# GTP-binding nuclear protein Ran (RAN), Sus scrofa

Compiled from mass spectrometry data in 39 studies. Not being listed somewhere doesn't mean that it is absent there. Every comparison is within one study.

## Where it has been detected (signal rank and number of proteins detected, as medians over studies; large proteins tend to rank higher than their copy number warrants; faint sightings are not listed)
- pancreatic ductal organoids  #54 of 8300 (1 study)
- peripheral blood mononuclear cells  #58 of 2800 (1 study)
- lung  #90 of 4200 (2 studies, 41 to 140)
- IPEC-J2 cells (Sus scrofa with Salmonella enterica)  #86 of 2100 (1 study)
- lung  #150 of 4600 (1 study)
- airway leukocytes  #110 of 2400 (1 study)
- ileum  #160 of 3300 (1 study)
- pancreas  #230 of 6500 (2 studies, 180 to 290)
- longissimus dorsi muscle  #220 of 5100 (1 study)
- IPEC-J2 cells  #140 of 2000 (1 study)
- lung lower lobe  #190 of 3200 (1 study)
- distal colon  #190 of 3200 (1 study)
- lung upper lobe  #190 of 2900 (1 study)
- right atrium  #260 of 5200 (1 study)
- left atrium  #260 of 5200 (1 study)
- jejunum  #220 of 3500 (1 study)
- left ventricle  #260 of 5000 (1 study)
- proximal colon  #230 of 3500 (1 study)
- cerebral cortex  #270 of 4600 (1 study)
- jejunum (Sus scrofa domesticus with Porcine epidemic diarrhea virus)  #140 of 1300 (1 study)
- caudate nucleus  #300 of 5100 (1 study)
- cecum  #250 of 3500 (1 study)
- jejunum  #150 of 1300 (1 study)
- right ventricle  #320 of 5000 (1 study)
- kidney  #270 of 3300 (1 study)
- liver  #280 of 3700 (2 studies, 86 to 480)
- articular cartilage  #110 of 520 (1 study)
- oocytes  #230 of 1700 (1 study)
- endometrium  #400 of 5100 (1 study)
- stomach pylorus  #320 of 3000 (1 study)
- skeletal muscle  #280 of 1900 (2 studies, 270 to 290)
- breast  #320 of 2200 (1 study)
- artery  #350 of 2100 (1 study)
- duodenum  #450 of 3500 (1 study)
- heart left ventricle  #440 of 2400 (2 studies, 390 to 480)
- granulosa cells  #540 of 3700 (2 studies, 500 to 580)
- sperm  #380 of 1800 (1 study)
- heart  #490 of 2400 (1 study)
- glomerulus  #390 of 1400 (1 study)
- skeletal muscle  #360 of 780 (1 study)
- small intestine submucosa  #470 of 1300 (1 study)
- anterior pituitary cells  #1100 of 6400 (1 study)
- blood plasma  #490 of 1000 (1 study)
- sperm  #660 of 1700 (1 study)
- vocal fold  #680 of 1600 (1 study)
- heart  #720 of 1400 (1 study)
- stomach fundus  #1500 of 2400 (1 study)

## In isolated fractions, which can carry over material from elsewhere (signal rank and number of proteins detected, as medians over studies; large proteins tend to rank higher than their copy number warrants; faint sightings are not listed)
- liver, cytosol  #110 of 1300 (1 study)
- kidney, cytosol  #140 of 1600 (1 study)
- artery, decellularized extracellular matrix  #280 of 2400 (1 study)
- stomach, decellularized extracellular matrix  #150 of 660 (1 study)
- seminal plasma, extracellular vesicles  #260 of 1700 (1 study)
- gastric parietal cells, stimulation-associated vesicles  #510 of 2400 (1 study)
- gastric parietal cells, tubulovesicles  #500 of 2400 (1 study)